MSMEG_0114 Extracellular solute-binding protein, family protein 3, Mycolicibacterium smegmatis

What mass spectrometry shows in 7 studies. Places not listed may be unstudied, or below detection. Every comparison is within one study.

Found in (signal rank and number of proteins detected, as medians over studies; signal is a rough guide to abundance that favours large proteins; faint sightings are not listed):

cultured cells | rank 810 of 2800 (7 studies, 280 to 1800)

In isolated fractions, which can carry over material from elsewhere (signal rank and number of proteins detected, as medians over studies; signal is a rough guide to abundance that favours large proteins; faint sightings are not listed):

cultured cells, ribosomes | rank 250 of 3100 (1 study)

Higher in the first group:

zinc-limited vs zinc-replete medium — Mycolicibacterium smegmatis mc2155 wild-type cultures — 3.8× (n=3)
altRP complement vs ΔaltRP mutant, both zinc-limited — Mycolicibacterium smegmatis mc2155 altRP deletion mutant complemented with altRP in trans cultures vs Mycolicibacterium smegmatis mc2155 altRP operon deletion mutant cultures — 2× (n=3)
riboflavin supplementation vs none — Mycolicibacterium smegmatis wild-type cells grown to mid-log phase in 7H9 medium — 2× (n=3)